# Fcgr4 – Low affinity immunoglobulin gamma Fc region receptor III-A, Mus musculus [A0A0B4J1G0]

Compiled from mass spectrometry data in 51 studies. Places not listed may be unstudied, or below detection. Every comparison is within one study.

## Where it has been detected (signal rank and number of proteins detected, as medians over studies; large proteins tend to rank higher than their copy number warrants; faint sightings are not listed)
• blood myeloid cells; rank 620 of 6000 (1 study)
• cecal submucosal edema; rank 470 of 2100 (1 study)
• splenic red pulp macrophages; rank 930 of 6400 (1 study)
• liver-recruited macrophages; rank 1600 of 4600 (1 study)
• peritoneal macrophages; rank 1900 of 6800 (1 study)
• bone marrow-derived macrophages; rank 2100 of 6100 (7 studies, 1900 to 4000)
• spinal cord macrophages; rank 2500 of 8400 (1 study)
• BV-2 cells; rank 2500 of 8100 (1 study)
• neuroblastoma tumor; rank 2700 of 8200 (2 studies, 1500 to 3900)
• Hoxb8-derived neutrophils; rank 2100 of 3900 (1 study)
• Hoxb8-derived macrophages; rank 2600 of 5100 (2 studies, 2400 to 2700)
• spleen; rank 3100 of 7400 (6 studies, 1900 to 4700)
• cultured microglia; rank 3200 of 7000 (1 study)
• J774A.1 cells; rank 3300 of 5900 (1 study)
• IMG microglial cells; rank 3900 of 7700 (2 studies, 3700 to 4100)
• preosteoclasts; rank 3400 of 5600 (1 study)
• bone marrow; rank 3700 of 6200 (1 study)
• lung tumor; rank 3800 of 5500 (1 study)
• colon; rank 4900 of 8800 (3 studies, 3600 to 6400)
• liver; rank 4900 of 7900 (5 studies, 2600 to 5800)
• CD8+ T cells; rank 4900 of 7700 (1 study)
• gonadal white adipocytes; rank 5100 of 7600 (1 study)

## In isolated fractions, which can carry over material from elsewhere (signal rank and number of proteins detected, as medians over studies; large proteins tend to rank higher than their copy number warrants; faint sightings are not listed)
• MH-S cells, extracellular vesicles; rank 1000 of 4300 (1 study)

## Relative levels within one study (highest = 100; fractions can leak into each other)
• BV-2 cells 100, cultured microglia 30
• spleen 100, bone marrow 42, lung 18

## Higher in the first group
• membrane fraction of bone marrow cells from INR leukemic mice co-cultured with bone marrow endothelial cells | Compound 27 Elovl1 inhibitor (7 days) vs vehicle | 3.1x (n=3)
• bone marrow-derived macrophages from mice | LPS (24 h) vs untreated, wild type | 3.3x (n=3)
• bone marrow-derived macrophages differentiated in vitro with M-CSF from C57BL/6J mice | LPS (10 ng/ml, 24 h) vs untreated | 4.2x (n=4)
• neutrophils differentiated from mouse Hoxb8 cells for 4 days vs mouse Hoxb8 cell-derived progenitors, before differentiation | day 4 neutrophils vs day 0 progenitors, control cells | quantified only in d4 control (n=3)
• cytoplasmic fraction of livers from 3-month-old C57BL/6 mice | hepatocyte-specific Atg7 knockout vs control | 2.7x
• liver of mice | high-fat diet vs normal chow diet | 1.6x (n=8)
• lung tissue of mice | bleomycin-induced fibrosis at day 28 vs healthy day 0 | 2.3x (n=4)
• mouse macrophages in culture | Neisseria OMVs (50 µg/mL, 24 h) vs PBS | 12x (n=3)
• macrophages differentiated in culture from mouse Hoxb8 progenitors with M-CSF | LPS (100 ng/ml, 24 h) vs untrained | 3.7x (n=4)
• macrophages differentiated in culture from mouse Hoxb8 progenitors with M-CSF | poly(I:C) (10 µg/ml, 24 h) vs untrained | 2.6x (n=4)
• MutuDC dendritic cell line from mouse | CpG vs mock | 6.5x (n=3)
• phagosomes isolated from RAW264.7 mouse macrophages | IFN-γ activation vs resting | 40x (n=3)
• RAW264.7-Dox-Cas9 mouse macrophage cells with Cas9 induced by doxycycline | LPS vs untreated, in ROSA control knockout cells | 6.8x (n=3)
• right ventricle of mice | Pkp2 conditional knockout vs control | 2.1x (n=5)

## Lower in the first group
• immortalized adult-derived mouse microglial (IMG) cells | interleukin-4 (24 h) vs untreated, in wild type cells | 1.7x (n=3)
• immortalized adult-derived mouse microglial (IMG) cells | interleukin-4 (24 h) vs untreated, in Kdm5b knockout cells | 1.9x (n=3)
• immortalized adult-derived mouse microglial (IMG) cells | Kdm5b knockout pool vs wild type, both with 50 mM ethanol for 24 h | 1.7x (n=3)
• cell-surface proteins captured from mouse M1 myeloid leukemia cells | MARCH1 overexpression vs control vector | 1.5x (n=5)
• preosteoclasts derived from mouse bone marrow cells cultured with M-CSF | RANKL vs no RANKL, both with M-CSF and arginine | 2.7x (n=4)